mmsB – 3-hydroxyisobutyrate dehydrogenase in Pseudomonas aeruginosa [P28811]

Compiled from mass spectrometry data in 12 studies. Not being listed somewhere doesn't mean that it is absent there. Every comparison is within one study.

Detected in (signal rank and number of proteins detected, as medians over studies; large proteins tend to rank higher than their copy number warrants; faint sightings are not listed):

* cultured cells; rank 790 of 3000 (11 studies, middle half 170 to 1100)
* cultured cells (Pseudomonas aeruginosa with Pseudomonas phage phiKZ); rank 1000 of 3300 (1 study)

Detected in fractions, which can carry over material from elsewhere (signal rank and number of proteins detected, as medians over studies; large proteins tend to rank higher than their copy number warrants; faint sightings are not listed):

* cultured cells, membranes; rank 250 of 3600 (1 study)

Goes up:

* hydrogen peroxide (2 h) vs untreated 2 h control, in Pseudomonas aeruginosa clinical isolate LESB58 grown in cation-adjusted Mueller-Hinton broth: 2-fold (n=4)

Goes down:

* aztreonam (4 h) vs untreated 4 h control, in Pseudomonas aeruginosa clinical isolate LESB58 grown in cation-adjusted Mueller-Hinton broth: 1.6-fold (n=4)
* carbenicillin (4 h) vs untreated 4 h control, in Pseudomonas aeruginosa clinical isolate LESB58 grown in cation-adjusted Mueller-Hinton broth: 2.1-fold (n=4)
* oxaborole-resistant mutant 5 vs wild type, in Pseudomonas aeruginosa cultured in LB medium to early stationary phase: 1.9-fold (n=4)
* oxaborole-resistant mutant 7 vs wild type, in Pseudomonas aeruginosa cultured in LB medium to early stationary phase: 2-fold (n=4)
* oxaborole-resistant mutant 10 vs wild type, in Pseudomonas aeruginosa cultured in LB medium to early stationary phase: 4.1-fold (n=4)
* oxaborole-resistant mutant 11 vs wild type, in Pseudomonas aeruginosa cultured in LB medium to early stationary phase: 3.6-fold (n=4)
* nutrient-replete growth vs 48 h nitrogen starvation, in Pseudomonas aeruginosa UCBPP-PA14 cells in MOPS minimal medium: 10-fold (n=4)